## Eukaryotic initiation factor 4A-III (EIF4A3) in Gallus gallus [Q5ZM36]

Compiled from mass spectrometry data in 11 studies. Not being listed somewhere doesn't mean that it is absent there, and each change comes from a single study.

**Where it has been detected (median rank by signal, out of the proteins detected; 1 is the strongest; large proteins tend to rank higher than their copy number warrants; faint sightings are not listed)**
  midbrain	#420 of 5800 (1 study)
  DT40 cells	#400 of 5100 (2 studies, 210 to 590)
  bursa of Fabricius (Gallus gallus with Reticuloendotheliosis virus)	#480 of 5600 (1 study)
  brain	#510 of 6300 (1 study)
  embryonic fibroblasts	#530 of 2300 (1 study)
  DF-1 cells	#690 of 2800 (1 study)
  DF-1 cells (Gallus gallus with Infectious bursal disease virus)	#720 of 2900 (1 study)
  skeletal muscle	#520 of 1000 (1 study)
  liver	#930 of 3300 (2 studies, 720 to 1100)
  upper beak epithelium	#860 of 1500 (1 study)
  egg tooth	#950 of 1400 (1 study)

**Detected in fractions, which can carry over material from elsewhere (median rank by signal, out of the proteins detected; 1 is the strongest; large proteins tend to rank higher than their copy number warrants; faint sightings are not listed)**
  DT40 cells, chromatin	#38 of 4200 (1 study)

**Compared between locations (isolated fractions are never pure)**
  Gallus gallus embryo cells | migrasomes (collagen) vs cell body | 1.7× lower (n=3)
  Gallus gallus embryo cells | migrasomes (trypsin) vs cell body | 1.7× lower (n=2)